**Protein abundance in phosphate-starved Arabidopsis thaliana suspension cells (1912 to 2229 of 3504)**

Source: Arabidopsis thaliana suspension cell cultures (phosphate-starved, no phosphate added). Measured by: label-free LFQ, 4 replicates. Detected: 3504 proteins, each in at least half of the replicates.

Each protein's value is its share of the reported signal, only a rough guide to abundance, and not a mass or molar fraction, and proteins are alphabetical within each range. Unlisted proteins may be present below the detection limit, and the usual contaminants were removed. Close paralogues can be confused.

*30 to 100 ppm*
id	protein_name
5FCL	5-formyltetrahydrofolate cyclo-ligase, mitochondrial
AAP19-2	AP-1 complex subunit sigma-2
ABCB25	ABC transporter B family member 25, mitochondrial
ABCD1	ABC transporter D family member 1
ABCI8	Iron-sulfur cluster assembly SufBD family protein ABCI8, chloroplastic
ACLB-1	ATP-citrate synthase beta chain protein 1
ACT11	Actin-11
ADF1	Actin-depolymerizing factor 1
AGAL1	Alpha-galactosidase 1
AHP2	Histidine-containing phosphotransfer protein 2
AL4	PHD finger protein ALFIN-LIKE 4
ALY3	THO complex subunit 4C
AN	C-terminal binding protein AN
ANN2	Annexin D2
AOC3	Allene oxide cyclase 3, chloroplastic
AOR	NADPH-dependent alkenal/one oxidoreductase, chloroplastic
APS3	ATP-sulfurylase 3, chloroplastic
APUM24	Pumilio homolog 24
ARF3	ADP-ribosylation factor 3
ASK4	SKP1-like protein 4
ASN3	Asparagine synthetase [glutamine-hydrolyzing] 3
At1g02150	Pentatricopeptide repeat-containing protein At1g02150
At1g03350	BSD domain-containing protein
At1g08110	Lactoylglutathione lyase
At1g13930	Nodulin-related protein 2
At1g20430	Uncharacterized protein
At1g24050	RNA-processing%2C Lsm domain-containing protein
AT1G25260.1	Ribosomal protein L10 family protein
AT1G25570.1	Di-glucose binding protein with Leucine-rich repeat domain-containing protein
At1g33780	electron transporter%2C putative (DUF179)
At1g43690	ubiquitin interaction motif-containing protein
AT1G43860	sequence-specific DNA binding transcription factor
At1g45150	alpha-1%2C6-mannosyl-glycoprotein 2-beta-N-acetylglucosaminyltransferase
At1g51650	ATP synthase subunit epsilon, mitochondrial
At1g64330	myosin heavy chain-like protein
At1g64880	Ribosomal protein S5 family protein
AT1G69250	Nuclear transport factor 2 (NTF2) family protein with RNA binding (RRM-RBD-RNP motifs) domain-containing protein
At2g18193	AAA-ATPase At2g18193
At2g18900	Transducin/WD40 repeat-like superfamily protein
At2g19790	AP-4 complex subunit sigma
At2g28430	zinc finger%2C C3HC4 type family protein
At2g30620	Histone H1.2
At2g30720	Thioesterase/thiol ester dehydrase-isomerase superfamily protein
At2g30930	Expressed protein
At2g33410	RNA-binding (RRM/RBD/RNP motifs) family protein
At2g34300	Probable methyltransferase PMT25
At2g35450	catalytic/ hydrolase
At2g37500	Arginine biosynthesis bifunctional protein ArgJ, chloroplastic
At2g39795	Uncharacterized protein At2g39795, mitochondrial
At2g41380	S-adenosyl-L-methionine-dependent methyltransferases superfamily protein
At2g46140	Desiccation-related protein At2g46140
AT2G47960.1	trafficking protein particle complex subunit-like protein
AT3G02420	dihydroflavonol 4-reductase/flavanone protein
AT3G02740	Eukaryotic aspartyl protease family protein
At3g03060	P-loop containing nucleoside triphosphate hydrolases superfamily protein
At3g03070	NADH dehydrogenase [ubiquinone] iron-sulfur protein 6, mitochondrial
AT3G03340	LUC7 related protein
AT3G07300	NagB/RpiA/CoA transferase-like superfamily protein
AT3G11400	eukaryotic translation initiation factor 3G1
AT3G12510.1	MADS-box family protein
At3g15590	Pentatricopeptide repeat-containing protein At3g15590, mitochondrial
At3g15710	Peptidase S24/S26A/S26B/S26C family protein
At3g15890	PTI1-like tyrosine-protein kinase At3g15890
At3g16850	Pectin lyase-like superfamily protein
At3g26560	Probable pre-mRNA-splicing factor ATP-dependent RNA helicase DEAH5
At3g27400	Putative pectate lyase 11
AT3G45740	hydrolase family protein / HAD-superfamily protein
At3g48250	Pentatricopeptide repeat-containing protein At3g48250, chloroplastic
At3g49470	Nascent polypeptide-associated complex subunit alpha-like protein 2
At3g51050	FG-GAP repeat-containing protein
At3g57940	RNA cytidine acetyltransferase 2
At3g58180	Deoxyhypusine hydroxylase
At3g58470	nucleic acid binding / methyltransferase
At3g58600	Adaptin ear-binding coat-associated protein 1 NECAP-1
At3g60960	Pentatricopeptide repeat-containing protein At3g60960, mitochondrial
AT3G61820.1	Eukaryotic aspartyl protease family protein
At4g00390	Probable transcription factor At4g00390
AT4G00930.5	COP1-interacting protein 4.1
AT4G08320	Tetratricopeptide repeat (TPR)-like superfamily protein
At4g08350	Putative transcription elongation factor SPT5 homolog 1
AT4G14000.1	Putative methyltransferase family protein
AT4G17010.1	transcription factor IIIB
AT4G19150	Ankyrin repeat family protein
At4g23760	Cox19-like CHCH family protein
At4g24330	At4g24330
At4g26620	Sucrase/ferredoxin-like family protein
AT4G31210	DNA topoisomerase%2C type IA%2C core
At4g35850	Pentatricopeptide repeat-containing protein At4g35850, mitochondrial
At4g36750	Probable NAD(P)H dehydrogenase (quinone) FQR1-like 2
AT4G38350.1	Patched family protein
AT4G39150	DNAJ heat shock N-terminal domain-containing protein
At4g39280	Phenylalanine--tRNA ligase alpha subunit, cytoplasmic
At4g39320	microtubule-associated protein-like protein
AT5G01650	Tautomerase/MIF superfamily protein
AT5G03660	transcriptional activator (DUF662)
AT5G03880.1	Thioredoxin family protein
AT5G09390	CD2-binding protein-like protein
At5g09450	Pentatricopeptide repeat-containing protein At5g09450, mitochondrial
At5g11770	NADH dehydrogenase [ubiquinone] iron-sulfur protein 7, mitochondrial
At5g11810	rhomboid family protein
At5g14680	Adenine nucleotide alpha hydrolases-like superfamily protein
At5g15980	Small ribosomal subunit protein mS81 (rPPR8)
At5g16150	Plastidic glucose transporter 4
AT5G17060	ADP-ribosylation factor B1B
AT5G17070.2	serine/threonine-protein phosphatase 4 regulatory subunit-like protein
AT5G18420	CCR4-NOT transcription complex subunit
At5g19300	methyltransferase C9orf114 protein
At5g20200	nucleoporin-like protein
AT5G26110	Protein kinase superfamily protein
At5g28740	Tetratricopeptide repeat (TPR)-like superfamily protein
AT5G36700.3	2-phosphoglycolate phosphatase 1
At5g39590	TLD-domain containing nucleolar protein
At5g39840	DExH-box ATP-dependent RNA helicase DExH18, mitochondrial
AT5G42090.1	Lung seven transmembrane receptor family protein
AT5G43960.2	Nuclear transport factor 2 (NTF2) family protein with RNA binding (RRM-RBD-RNP motifs) domain-containing protein
AT5G48440	FAD-dependent oxidoreductase family protein
AT5G51220	ubiquinol-cytochrome C chaperone family protein
AT5G51410.5	LUC7 N terminus domain-containing protein
AT5G52580	RabGAP/TBC domain-containing protein
At5g53650	ABC transporter A family protein
At5g60250	zinc finger (C3HC4-type RING finger) family protein
AT5G61240	Leucine-rich repeat (LRR) family protein
AT5G66530	Galactose mutarotase-like superfamily protein
At5g67220	FMN-linked oxidoreductases superfamily protein
ATJ13	Chaperone protein dnaJ 13
atpE	ATP synthase epsilon chain, chloroplastic
ATR2	NADPH--cytochrome P450 reductase 2
BAM2	Beta-amylase 2, chloroplastic
BCAT3	Branched-chain-amino-acid aminotransferase 3, chloroplastic
BCAT6	Branched-chain-amino-acid aminotransferase 6
BCB	Blue copper protein
BGAL1	Beta-galactosidase 1
BGAL9	Beta-galactosidase 9
BGLU42	Beta-glucosidase 42
BOLA2	Protein BOLA2
BOU	Mitochondrial carnitine/acylcarnitine carrier-like protein
BRCA2A/BRCA2B	Protein BREAST CANCER SUSCEPTIBILITY 2 homolog A
BRIX1-2/BRIX1-1	Ribosome biogenesis protein BRX1 homolog 2
BSL3	Serine/threonine-protein phosphatase BSL3
BT1	Adenine nucleotide transporter BT1, chloroplastic/mitochondrial
CALS3	Callose synthase 3
CCR4-1	Carbon catabolite repressor protein 4 homolog 1
CESA3	Cellulose synthase A catalytic subunit 3 [UDP-forming]
CIA1	Protein CIA1
CKA1	Casein kinase II subunit alpha-1
clpP1	Chloroplastic ATP-dependent Clp protease proteolytic subunit 1
CLSC5	Probable methyltransferase At1g29790
CML13	Probable calcium-binding protein CML13
CMT3	DNA (cytosine-5)-methyltransferase CMT3
COG4	Conserved oligomeric Golgi complex subunit 4
COQ3	Ubiquinone biosynthesis O-methyltransferase, mitochondrial
COQ5	2-methoxy-6-polyprenyl-1,4-benzoquinol methylase, mitochondrial
CP29A	29 kDa ribonucleoprotein, chloroplastic
CP29B	RNA-binding protein CP29B, chloroplastic
CPK1	Calcium-dependent protein kinase 1
CPK8/CPK7	Calcium-dependent protein kinase 8
CRD1	Magnesium-protoporphyrin IX monomethyl ester [oxidative] cyclase, chloroplastic
CRWN3	Protein CROWDED NUCLEI 3
CSD2	Superoxide dismutase [Cu-Zn] 2, chloroplastic
CYP18-2	Peptidyl-prolyl cis-trans isomerase CYP18-2
CYP71A25	Cytochrome P450 71A25
CYP97A3	Protein LUTEIN DEFICIENT 5, chloroplastic
CYT1	Mannose-1-phosphate guanylyltransferase 1
DDB1B	DNA damage-binding protein 1b
DEGP9	Protease Do-like 9
DEK1	DEK domain-containing chromatin-associated protein 1
DEK2	DEK domain-containing chromatin-associated protein 2
DHS2	Phospho-2-dehydro-3-deoxyheptonate aldolase 2, chloroplastic
DRG3	Developmentally-regulated G-protein 3
DRP2A	Dynamin-2A
ECA4	Calcium-transporting ATPase 4, endoplasmic reticulum-type
ELF5A-3	Eukaryotic translation initiation factor 5A-3
ELP1	Elongator complex protein 1
EMB2731	ER membrane protein complex subunit 8/9 homolog
EXA1	Protein ESSENTIAL FOR POTEXVIRUS ACCUMULATION 1
EXL1	Protein EXORDIUM-like 1
EXO84B	Exocyst complex component EXO84B
FAB2	Stearoyl-[acyl-carrier-protein] 9-desaturase 7, chloroplastic
FIM5	Fimbrin-5
FLA8	Fasciclin-like arabinogalactan protein 8
FPGS1	Folylpolyglutamate synthase
FRO1	NADH dehydrogenase [ubiquinone] iron-sulfur protein 4, mitochondrial
FTIP4/FTIP3	FT-interacting protein 4
FTSH5/FTSH1	ATP-dependent zinc metalloprotease FTSH 5, chloroplastic
G6PD5	Glucose-6-phosphate 1-dehydrogenase 5, cytoplasmic
GAD2	Glutamate decarboxylase 2
GC6	Golgin candidate 6
GDCST	Aminomethyltransferase, mitochondrial
GEK1	D-aminoacyl-tRNA deacylase
GET3B	ATPase GET3B
GGAT2	Glutamate--glyoxylate aminotransferase 2
GPP2	(DL)-glycerol-3-phosphatase 2
GRDP1	Glycine-rich domain-containing protein 1
GRXS12	Monothiol glutaredoxin-S12, chloroplastic
GRXS17	Monothiol glutaredoxin-S17
GSTL2	Glutathione S-transferase L2, chloroplastic
GSTL3	Glutathione S-transferase L3
GSTU13	Glutathione S-transferase U13
GT-3B	Trihelix transcription factor GT-3b
GT17	Probable xyloglucan galactosyltransferase GT17
HAL3A	Phosphopantothenoylcysteine decarboxylase
HISN1A	ATP phosphoribosyltransferase 1, chloroplastic
HLP	Large ribosomal subunit protein uL14mz
HOP1	Hsp70-Hsp90 organizing protein 1
HST	Shikimate O-hydroxycinnamoyltransferase
ILR1	IAA-amino acid hydrolase ILR1
IMK2	Probably inactive leucine-rich repeat receptor-like protein kinase IMK2
IMPA6	Importin subunit alpha-6
KCR1	Very-long-chain 3-oxoacyl-CoA reductase 1
LEA14	Probable desiccation-related protein LEA14
LSG1-1	GTPase LSG1-1
MAP2B	Methionine aminopeptidase 2B
MDAR4	Monodehydroascorbate reductase 4, peroxisomal
MOR1	Protein MOR1
MS3	5-methyltetrahydropteroyltriglutamate--homocysteine methyltransferase 3, chloroplastic
MSBP1	Membrane steroid-binding protein 1
MTX1	Mitochondrial outer membrane import complex protein METAXIN
MUR4/At4g20460	UDP-arabinose 4-epimerase 1
NAT6/NAT7	Nucleobase-ascorbate transporter 6
NIFU2	NifU-like protein 2, chloroplastic
NPF2.10	Protein NRT1/ PTR FAMILY 2.10
NRPB1	DNA-directed RNA polymerase II subunit RPB1
NRPB11	DNA-directed RNA polymerases II, IV and V subunit 11
NRPB5A	DNA-directed RNA polymerases II and IV subunit 5A
NTR1	Thioredoxin reductase 1, mitochondrial
NUP98A	Nuclear pore complex protein NUP98A
OMA1	Mitochondrial metalloendopeptidase OMA1
OVA2	Isoleucine--tRNA ligase, chloroplastic/mitochondrial
OVA9	Glutamine--tRNA ligase, cytoplasmic
PAC	Protein PALE CRESS, chloroplastic
PAP1	Probable plastid-lipid-associated protein 1, chloroplastic
PDIL1-5	Protein disulfide isomerase-like 1-5
PDIL2-3	Protein disulfide-isomerase 2-3
PDP3	PWWP domain-containing protein 3
PDX11	Pyridoxal 5'-phosphate synthase subunit PDX1.1
PDX12	Pyridoxal 5'-phosphate synthase-like subunit PDX1.2
PDX2	Probable pyridoxal 5'-phosphate synthase subunit PDX2
PER71	Peroxidase 71
PES	Pescadillo homolog
PEX14	Peroxisomal membrane protein PEX14
PK	Pyridoxal kinase
PMD1	Peroxisomal and mitochondrial division factor 1
PNM1	Small ribosomal subunit protein mL104 (rPPR9)
PNP1	Polyribonucleotide nucleotidyltransferase 1, chloroplastic
PP2A1/PP2A2/PP2A5	Serine/threonine-protein phosphatase PP2A-1 catalytic subunit
PP2AB1	Serine/threonine protein phosphatase 2A 55 kDa regulatory subunit B alpha isoform
PROC1	Pyrroline-5-carboxylate reductase
PSBS	Photosystem II 22 kDa protein, chloroplastic
PUX2	Plant UBX domain-containing protein 2
PUX8	Plant UBX domain-containing protein 8
PYD3	Beta-ureidopropionase
RABA4B	Ras-related protein RABA4b
RBCS-2B/RBCS-3B/RBCS-1B	Ribulose bisphosphate carboxylase small subunit 2B, chloroplastic
RER1	Protein RETICULATA-RELATED 1, chloroplastic
RER1B	Protein RER1B
RER2	Protein RETICULATA-RELATED 2, chloroplastic
RFC4	Replication factor C subunit 4
RGTB1/RGTB2	Geranylgeranyl transferase type-2 subunit beta 1
RH26	DEAD-box ATP-dependent RNA helicase 26
RH35	DEAD-box ATP-dependent RNA helicase 35
RH40	DEAD-box ATP-dependent RNA helicase 40
RH48	Probable DEAD-box ATP-dependent RNA helicase 48
RH9	DEAD-box ATP-dependent RNA helicase 9, mitochondrial
RHIP1	RGS1-HXK1-interacting protein 1
RIBA2	Monofunctional riboflavin biosynthesis protein RIBA 2, chloroplastic
RNJ	Ribonuclease J
RNR1	Ribonucleoside-diphosphate reductase large subunit
RPL1	Large ribosomal subunit protein uL1c
RPL21M	Large ribosomal subunit protein bL21m
RPL30C/RPL30A	Large ribosomal subunit protein eL30x
RPL35A	Large ribosomal subunit protein uL29z
RPL7D	Large ribosomal subunit protein uL30w
RPS1	Small ribosomal subunit protein bS1c
RPS3	Small ribosomal subunit protein uS3m
RPS9M	Small ribosomal subunit protein uS9m
RPT4A	26S proteasome regulatory subunit 10B homolog A
RRA3	Arabinosyltransferase RRA3
RRP4	Exosome complex component RRP4 homolog
RRP6L2	Protein RRP6-like 2
RS31/RS31A	Serine/arginine-rich splicing factor RS31
SAD2	Importin beta-like SAD2
SAT5	Serine acetyltransferase 5
SCD2	Coiled-coil domain-containing protein SCD2
SDH	Sorbitol dehydrogenase
SDP6	Glycerol-3-phosphate dehydrogenase SDP6, mitochondrial
SEC23D	Protein transport protein SEC23 D
SEC5A	Exocyst complex component SEC5A
SEC6	Exocyst complex component SEC6
SFR2	Galactolipid galactosyltransferase SFR2, chloroplastic
SH3P2	SH3 domain-containing protein 2
SIRB	Sirohydrochlorin ferrochelatase, chloroplastic
SKD1	Protein SUPPRESSOR OF K(+) TRANSPORT GROWTH DEFECT 1
STIC2	Nucleoid-associated protein At2g24020, chloroplastic
STR16	Thiosulfate sulfurtransferase 16, chloroplastic
SYP22	Syntaxin-22
SYT5	Synaptotagmin-5
TAP46	PP2A regulatory subunit TAP46
TFCB	Tubulin-folding cofactor B
TFCD	Tubulin-folding cofactor D
TIC20-II	Protein TIC 20-II, chloroplastic
TIC22	Protein TIC 22, chloroplastic
TMK4	Receptor-like kinase TMK4
TMN1	Transmembrane 9 superfamily member 1
TOL1	TOM1-like protein 1
TOL6	TOM1-like protein 6
TOL9	TOM1-like protein 9
TOZ	Protein TORMOZ EMBRYO DEFECTIVE
TRS130	Trafficking protein particle complex II-specific subunit 130 homolog
TRX2	Thioredoxin H2
TUBB1	Tubulin beta-1 chain
UAH	Ureidoglycolate hydrolase
UBA2C	UBP1-associated protein 2C
UGT72B1	UDP-glycosyltransferase 72B1
VAC14	Protein VAC14 homolog
VIP1	Transcription factor VIP1
WDR12	Ribosome biogenesis protein WDR12 homolog
WHY1	Single-stranded DNA-binding protein WHY1, chloroplastic
XI-K/XI-E/XI-C	Myosin-17